**Rattus norvegicus Oxa1l – OXA1L, mitochondrial inner membrane protein**

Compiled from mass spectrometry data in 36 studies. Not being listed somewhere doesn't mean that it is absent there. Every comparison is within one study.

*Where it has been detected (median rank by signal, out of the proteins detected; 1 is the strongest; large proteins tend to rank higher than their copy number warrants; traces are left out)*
kidney tubules: no. 1100 of 5900 (1 study)
kidney: no. 1600 of 7600 (2 studies, 1200 to 2000)
left ventricle: no. 1400 of 5400 (1 study)
right ventricle: no. 1400 of 5300 (1 study)
heart left ventricle: no. 1400 of 3300 (4 studies, 900 to 2100)
liver: no. 1700 of 4600 (3 studies, 960 to 1900)
glomerulus: no. 2000 of 6200 (1 study)
left atrium: no. 2100 of 5600 (1 study)
cardiomyocytes: no. 1900 of 4000 (3 studies, 1400 to 2400)
right atrium: no. 2200 of 5700 (1 study)
heart: no. 2100 of 4400 (7 studies, 1100 to 2700)
cultured neuronal cells: no. 2700 of 6300 (1 study)
atrial cardiomyocytes: no. 2300 of 4400 (1 study)
cardiac fibroblasts: no. 1900 of 2800 (1 study)
INS-1E cells: no. 3200 of 6300 (2 studies, 1500 to 4900)
cortical neurons: no. 2700 of 4700 (1 study)
neurointermediate lobe of pituitary: no. 3500 of 7400 (2 studies, 3100 to 3800)
hippocampus: no. 3700 of 8000 (3 studies, 3200 to 4500)
INS-1 cells: no. 2900 of 5000 (1 study)
primitive heart tube: no. 3500 of 7100 (1 study)
thymus: no. 2600 of 3800 (1 study)
heart primordium: no. 4100 of 7200 (1 study)
NR8383 cells: no. 4000 of 6000 (1 study)

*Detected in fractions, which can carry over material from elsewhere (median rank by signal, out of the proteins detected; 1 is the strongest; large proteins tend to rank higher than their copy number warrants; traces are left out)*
right ventricle, mitochondria: no. 500 of 2500 (1 study)
L6 myoblasts, membranes: no. 790 of 6200 (1 study)
INS-1E cells, membranes: no. 2700 of 9300 (1 study)

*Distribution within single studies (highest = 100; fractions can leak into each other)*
fractions of INS-1E cells: membranes 100, whole 42, nucleus 40

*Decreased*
7-day myotubes vs undifferentiated myoblasts — membrane-enriched fraction of rat L6 myoblast cell line differentiated into myotubes — 1.5-fold (n=3)
Tbx18 transduction vs GFP transduction — neonatal rat ventricular myocytes in culture — 1.5-fold (n=5)

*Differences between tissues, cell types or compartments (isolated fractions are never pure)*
membrane fraction vs total lysate — Rattus norvegicus INS-1E cells — 1.9-fold higher (n=3)
tubules vs glomeruli, after ex vivo perifusion — Rattus norvegicus — 3.2-fold higher (n=3)
left atrium vs left ventricle — heart tissue of rats — 2.2-fold lower (n=3)
right atrium vs right ventricle — heart tissue of rats — 2.3-fold lower (n=3)